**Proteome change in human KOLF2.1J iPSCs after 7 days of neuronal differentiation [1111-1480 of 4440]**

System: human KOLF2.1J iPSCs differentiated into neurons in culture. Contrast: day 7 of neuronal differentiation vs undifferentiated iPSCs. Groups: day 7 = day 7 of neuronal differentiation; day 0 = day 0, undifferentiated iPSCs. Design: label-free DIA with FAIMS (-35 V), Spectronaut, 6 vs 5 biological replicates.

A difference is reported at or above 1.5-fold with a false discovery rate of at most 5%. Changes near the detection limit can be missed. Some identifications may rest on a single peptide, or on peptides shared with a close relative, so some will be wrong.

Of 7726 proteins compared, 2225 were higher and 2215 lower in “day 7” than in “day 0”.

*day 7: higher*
- RYR1	5.8×, 6/6 agree
- ENDOD1	5.8×, 6/6 agree
- GNG3	5.8×, 6/6 agree
- POMT2	5.8×, 6/6 agree
- KIAA1549	5.8×, 6/6 agree
- ITFG1	5.8×, 6/6 agree
- ZC3H6	5.8×, 6/6 agree
- SDK1	5.7×, 6/6 agree
- HAGH	5.7×, 6/6 agree
- SLC25A20	5.7×, 6/6 agree
- TAPT1	5.7×, 6/6 agree
- CRYBG3	5.7×, 6/6 agree
- DMD	5.7×, 2/2 agree
- LZTS1	5.7×, 6/6 agree
- EEIG2	5.7×, 6/6 agree
- NETO2	5.7×, 6/6 agree
- SBNO2	5.7×, 5/5 agree
- ARSA	5.7×, 6/6 agree
- FAM83E	5.7×, 6/6 agree
- TTN	5.6×, 6/6 agree
- BMPR2	5.6×, 6/6 agree
- UNKL	5.6×, 6/6 agree
- PCDHB16	5.6×, 6/6 agree
- HSD17B8	5.6×, 6/6 agree
- SLC25A44	5.6×, 6/6 agree
- RFTN1	5.6×, 6/6 agree
- ATP2B1	5.6×, 6/6 agree
- PLPPR3	5.6×, 6/6 agree
- APMAP	5.6×, 6/6 agree
- ATP5F1B	5.6×, 6/6 agree
- DMAC2L	5.5×, 6/6 agree
- RAB4B	5.5×, 6/6 agree
- DST	5.5×, 6/6 agree
- LRRC4B	5.5×, 6/6 agree
- ZNF512	5.5×, 6/6 agree
- MECP2	5.4×, 6/6 agree
- SERINC1	5.4×, 6/6 agree
- NLN	5.4×, 6/6 agree
- MYO18A	5.4×, 6/6 agree
- TGFBR1	5.4×, 6/6 agree
- ABAT	5.4×, 6/6 agree
- KDM1B	5.4×, 6/6 agree
- TUSC3	5.4×, 6/6 agree
- LETMD1	5.4×, 6/6 agree
- AGAP1	5.4×, 6/6 agree
- IDH2	5.3×, 6/6 agree
- NGFR	5.3×, 6/6 agree
- SEMA4G	5.3×, 6/6 agree
- CHST8	5.3×, 6/6 agree
- SORBS2	5.3×, 6/6 agree
- RTN3	5.3×, 6/6 agree
- NIPSNAP3B	5.3×, 6/6 agree
- CYRIA	5.3×, 6/6 agree
- PPIP5K1	5.2×, 6/6 agree
- TRAK1	5.2×, 6/6 agree
- ATP1B1	5.2×, 6/6 agree
- SIPA1	5.2×, 6/6 agree
- TM7SF2	5.2×, 6/6 agree
- PRODH	5.2×, 6/6 agree
- SLC25A24	5.2×, 6/6 agree
- MT-ND5	5.2×, 6/6 agree
- CDS2	5.2×, 6/6 agree
- PELI2	5.1×, 6/6 agree
- DLGAP3	5.1×, 4/4 agree
- CHD3	5.1×, 6/6 agree
- ZC2HC1A	5.1×, 6/6 agree
- ST8SIA3	5.1×, 6/6 agree
- MPPED2	5.1×, 6/6 agree
- TMEM132A	5.1×, 6/6 agree
- DLST	5.1×, 5/5 agree
- ARL6IP5	5.1×, 6/6 agree
- LARGE1	5.1×, 6/6 agree
- SLC39A6	5.1×, 6/6 agree
- FUT8	5.1×, 6/6 agree
- TRIO	5.1×, 6/6 agree
- MARK1	5.1×, 6/6 agree
- DCHS1	5.1×, 6/6 agree
- ST7	5.1×, 6/6 agree
- PRKCG	5.1×, 6/6 agree
- AKR1C1	5×, 6/6 agree
- SHISA2	5×, 6/6 agree
- GSTM2	5×, 6/6 agree
- ATP6V0A1	5×, 6/6 agree
- TTC3	5×, 5/5 agree
- OSBPL8	5×, 6/6 agree
- TMEM9B	5×, 6/6 agree
- CD151	5×, 6/6 agree
- KIF21B	5×, 6/6 agree
- ZFP91	5×, 6/6 agree
- CELSR2	5×, 6/6 agree
- ZNF160	5×, 6/6 agree
- LYSMD1	4.9×, 6/6 agree
- DYNLT3	4.9×, 6/6 agree
- SLC36A4	4.9×, 4/4 agree
- ARHGEF17	4.9×, 6/6 agree
- HCN4	4.9×, 6/6 agree
- SIPA1L3	4.9×, 6/6 agree
- RANBP6	4.9×, 6/6 agree
- RALY	4.9×, 6/6 agree
- NOVA2	4.9×, 6/6 agree
- LIG4	4.9×, 6/6 agree
- EPM2AIP1	4.9×, 6/6 agree
- PACS2	4.9×, 6/6 agree
- SVIL	4.8×, 6/6 agree
- NCOA6	4.8×, 6/6 agree
- ISG20L2	4.8×, 6/6 agree
- NPTN	4.8×, 6/6 agree
- CD55	4.8×, 6/6 agree
- F2R	4.8×, 6/6 agree
- PCDHB2	4.8×, 6/6 agree
- FMN2	4.8×, 6/6 agree
- TUBB6	4.8×, 6/6 agree
- RNF170	4.8×, 6/6 agree
- NUDT6	4.8×, 5/5 agree
- CBX4	4.8×, 6/6 agree
- SRR	4.8×, 6/6 agree
- BICD1	4.8×, 6/6 agree
- HSDL1	4.8×, 6/6 agree
- DCTN5	4.8×, 6/6 agree
- LRRTM4	4.8×, 4/4 agree
- INPP5F	4.8×, 6/6 agree
- OBSCN	4.7×, 6/6 agree
- NCALD	4.7×, 6/6 agree
- FAM171A1	4.7×, 6/6 agree
- GBA2	4.7×, 6/6 agree
- PLCH2	4.7×, 6/6 agree
- RBMS3	4.7×, 6/6 agree
- KAZN	4.7×, 6/6 agree
- NOTCH2	4.7×, 6/6 agree
- FAM110A	4.7×, 5/5 agree
- KLC2	4.7×, 6/6 agree
- CLGN	4.7×, 6/6 agree
- FHL1	4.7×, 6/6 agree
- FYN	4.7×, 6/6 agree
- PRKACA	4.6×, 6/6 agree
- TUBA1A	4.6×, 6/6 agree
- CEP170	4.6×, 6/6 agree
- KBTBD11	4.6×, 6/6 agree
- LRRC57	4.6×, 6/6 agree
- KLHL24	4.6×, 6/6 agree
- RAB8B	4.6×, 6/6 agree
- ACADS	4.6×, 6/6 agree
- KLC1	4.6×, 6/6 agree
- TUBB1	4.6×, 6/6 agree
- GFOD1	4.6×, 4/4 agree
- SEPTIN6	4.6×, 6/6 agree
- RAB22A	4.6×, 6/6 agree
- RAPH1	4.6×, 6/6 agree
- CASKIN1	4.6×, 6/6 agree
- PCBP3	4.5×, 6/6 agree
- ARHGAP21	4.5×, 6/6 agree
- BBOX1	4.5×, 6/6 agree
- ZNF660	4.5×, 6/6 agree
- PHF2	4.5×, 6/6 agree
- NKIRAS1	4.5×, 3/3 agree
- ATP5ME	4.5×, 6/6 agree
- MYO6	4.5×, 6/6 agree
- TERF2IP	4.5×, 6/6 agree
- OLFML2B	4.5×, 6/6 agree
- PLCD1	4.5×, 6/6 agree
- NSF	4.5×, 6/6 agree
- MYEF2	4.5×, 6/6 agree
- BCS1L	4.4×, 6/6 agree
- SBF1	4.4×, 6/6 agree
- NUDT14	4.4×, 6/6 agree
- AIF1L	4.4×, 6/6 agree
- FAT3	4.4×, 6/6 agree
- MYADM	4.4×, 6/6 agree
- IFFO2	4.4×, 5/5 agree
- WFIKKN1	4.4×, 6/6 agree
- SYVN1	4.4×, 6/6 agree
- MT-ATP8	4.4×, 6/6 agree
- SDCBP	4.4×, 6/6 agree
- CASK	4.4×, 6/6 agree
- DNAJB9	4.4×, 6/6 agree
- H1-4	4.3×, 6/6 agree
- LOXL1	4.3×, 6/6 agree
- PEX11B	4.3×, 6/6 agree
- BACC1	4.3×, 6/6 agree
- SEZ6L2	4.3×, 6/6 agree
- MYCBP2	4.3×, 6/6 agree
- TIAM2	4.3×, 6/6 agree
- DMXL2	4.3×, 6/6 agree
- ATP5PF	4.3×, 6/6 agree
- KIAA1191	4.3×, 2/2 agree

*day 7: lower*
- VCL	4.2×, 6/6 agree
- CCDC88B	4.2×, 6/6 agree
- MSH2	4.2×, 6/6 agree
- NFATC2IP	4.2×, 6/6 agree
- CDCA2	4.2×, 6/6 agree
- JADE1	4.2×, 6/6 agree
- MGAT1	4.2×, 5/5 agree
- ADSS2	4.2×, 6/6 agree
- HAUS4	4.2×, 2/2 agree
- GABRA3	4.2×, 2/2 agree
- UBAP2	4.2×, 6/6 agree
- LTV1	4.2×, 6/6 agree
- TRIM11	4.2×, 5/5 agree
- PUS7	4.2×, 6/6 agree
- SRF	4.2×, 4/4 agree
- USP25	4.1×, 6/6 agree
- SAPCD2	4.1×, 2/2 agree
- POLL	4.1×, 2/2 agree
- MAP7D3	4.1×, 6/6 agree
- GPRASP3	4.1×, 4/4 agree
- BRAT1	4.1×, 6/6 agree
- PPP1R35	4.1×, 4/4 agree
- GTF2E2	4.1×, 6/6 agree
- SERPINH1	4.1×, 6/6 agree
- TMEM237	4.1×, 6/6 agree
- LAMB1	4.1×, 6/6 agree
- VCAN	4.1×, 6/6 agree
- GEMIN8	4.1×, 2/2 agree
- CKAP2	4.1×, 6/6 agree
- RPAP2	4.1×, 6/6 agree
- RRM2B	4×, 6/6 agree
- SRFBP1	4×, 6/6 agree
- VSNL1	4×, 6/6 agree
- CLNS1A	4×, 6/6 agree
- RRM1	4×, 6/6 agree
- MSH6	4×, 6/6 agree
- PLCB3	4×, 6/6 agree
- RND3	4×, 3/3 agree
- ARHGAP18	4×, 4/4 agree
- SEMA6A	4×, 6/6 agree
- ELP3	4×, 6/6 agree
- TUT1	4×, 5/6 agree
- SLX9	4×, 6/6 agree
- DHX33	4×, 6/6 agree
- TOMM34	4×, 6/6 agree
- ELP2	4×, 6/6 agree
- TSEN2	4×, 5/5 agree
- GCC2	4×, 6/6 agree
- TONSL	4×, 6/6 agree
- GCLM	4×, 6/6 agree
- SWAP70	4×, 4/4 agree
- DCTPP1	4×, 3/3 agree
- PUS3	3.9×, 2/2 agree
- RCC2	3.9×, 6/6 agree
- METTL16	3.9×, 6/6 agree
- FKBP4	3.9×, 6/6 agree
- PALM3	3.9×, 4/4 agree
- SLC39A1	3.9×, 2/2 agree
- DAG1	3.9×, 5/5 agree
- CEP43	3.9×, 6/6 agree
- MMADHC	3.9×, 6/6 agree
- SLC29A1	3.9×, 6/6 agree
- STX10	3.9×, 2/2 agree
- WDR75	3.9×, 6/6 agree
- TGS1	3.9×, 6/6 agree
- AGGF1	3.9×, 3/3 agree
- CDK7	3.9×, 6/6 agree
- SNAPC4	3.9×, 4/4 agree
- OFD1	3.8×, 5/5 agree
- SNX5	3.8×, 6/6 agree
- UNC119B	3.8×, 6/6 agree
- CRELD2	3.8×, 4/4 agree
- TTC1	3.8×, 6/6 agree
- RFC1	3.8×, 6/6 agree
- TDP2	3.8×, 6/6 agree
- TSR1	3.8×, 6/6 agree
- FAR1	3.8×, 6/6 agree
- ZNF281	3.8×, 6/6 agree
- TUBA1C	3.8×, 6/6 agree
- ZNF335	3.8×, 2/2 agree
- CHRNB2	3.8×, 6/6 agree
- IPMK	3.8×, 2/2 agree
- METAP2	3.8×, 6/6 agree
- TRIP13	3.8×, 6/6 agree
- POLR3D	3.8×, 6/6 agree
- SRA1	3.8×, 3/3 agree
- PHLPP1	3.7×, 6/6 agree
- TMF1	3.7×, 6/6 agree
- ABLIM1	3.7×, 4/4 agree
- CAPG	3.7×, 6/6 agree
- SEMA5B	3.7×, 4/4 agree
- FRMD8	3.7×, 4/4 agree
- CHTF18	3.7×, 6/6 agree
- TPM1	3.7×, 6/6 agree
- PLIN3	3.7×, 6/6 agree
- PDSS2	3.7×, 4/4 agree
- GEMIN2	3.7×, 3/3 agree
- FKBP10	3.7×, 6/6 agree
- HSPBP1	3.7×, 6/6 agree
- CHPT1	3.7×, 4/4 agree
- CUX1	3.7×, 4/4 agree
- PAICS	3.7×, 6/6 agree
- CDK2	3.7×, 6/6 agree
- STEEP1	3.7×, 5/5 agree
- FCHSD1	3.7×, 4/4 agree
- HLA-A	3.7×, 6/6 agree
- MDN1	3.7×, 6/6 agree
- OGFOD1	3.7×, 6/6 agree
- CRTAP	3.7×, 6/6 agree
- PLEKHF1	3.7×, 3/3 agree
- LSG1	3.6×, 6/6 agree
- GPKOW	3.6×, 6/6 agree
- UACA	3.6×, 3/3 agree
- VASP	3.6×, 6/6 agree
- AKT1S1	3.6×, 5/5 agree
- GNPNAT1	3.6×, 6/6 agree
- NMRAL1	3.6×, 5/5 agree
- DDX21	3.6×, 6/6 agree
- IDE	3.6×, 6/6 agree
- LMNA	3.6×, 6/6 agree
- PUS1	3.6×, 6/6 agree
- ECD	3.6×, 5/5 agree
- RAVER1	3.6×, 6/6 agree
- PALS2	3.6×, 6/6 agree
- ZNHIT2	3.6×, 4/4 agree
- SIX4	3.6×, 5/5 agree
- CARMIL2	3.6×, 4/4 agree
- IRF3	3.6×, 6/6 agree
- BCL9L	3.6×, 5/5 agree
- RYBP	3.6×, 4/4 agree
- SBNO1	3.6×, 6/6 agree
- ZNF69	3.6×, 5/5 agree
- ORMDL2/ORMDL1	3.6×, 6/6 agree
- STAT1	3.6×, 6/6 agree
- IFNGR1	3.6×, 4/4 agree
- DNAJC21	3.6×, 6/6 agree
- HEBP1	3.5×, 6/6 agree
- RNF168	3.5×, 4/4 agree
- SMC4	3.5×, 6/6 agree
- CEBPB	3.5×, 6/6 agree
- POLR1G	3.5×, 6/6 agree
- PRPS2	3.5×, 6/6 agree
- GRHL2	3.5×, 2/2 agree
- CTSC	3.5×, 6/6 agree
- PSMG1	3.5×, 6/6 agree
- SEMA3A	3.5×, 6/6 agree
- ZNF622	3.5×, 6/6 agree
- RAB27A	3.5×, 3/3 agree
- ITGA2	3.5×, 2/2 agree
- CSRP2	3.5×, 6/6 agree
- EIF3K	3.5×, 6/6 agree
- TMEM147	3.5×, 2/2 agree
- RPLP1	3.5×, 6/6 agree
- HAT1	3.5×, 6/6 agree
- EPHB3	3.5×, 6/6 agree
- ZC3H3	3.5×, 3/3 agree
- RNASEH2C	3.5×, 3/3 agree
- RFC4	3.5×, 6/6 agree
- PTPRK	3.5×, 6/6 agree
- PXDN	3.4×, 6/6 agree
- ZBTB3	3.4×, 2/2 agree
- ILRUN	3.4×, 3/3 agree
- GIGYF2	3.4×, 6/6 agree
- RAD18	3.4×, 5/5 agree
- RIOX2	3.4×, 6/6 agree
- CAST	3.4×, 6/6 agree
- SNX8	3.4×, 6/6 agree
- LRBA	3.4×, 6/6 agree
- SCAND3	3.4×, 4/4 agree
- LAMC1	3.4×, 6/6 agree
- BZW2	3.4×, 6/6 agree
- PPAT	3.4×, 6/6 agree
- SPTY2D1	3.4×, 4/4 agree
- MTA3	3.4×, 6/6 agree
- ARL14EP	3.4×, 5/5 agree
- COA7	3.4×, 3/3 agree
- DCP1B	3.4×, 6/6 agree
- MKLN1	3.4×, 6/6 agree
- PSMB6	3.4×, 6/6 agree
- DDX47	3.4×, 6/6 agree
- RBMS2	3.4×, 2/2 agree
- ESF1	3.4×, 6/6 agree
- S100A11	3.3×, 6/6 agree
- CTU2	3.3×, 6/6 agree
- BRMS1	3.3×, 5/5 agree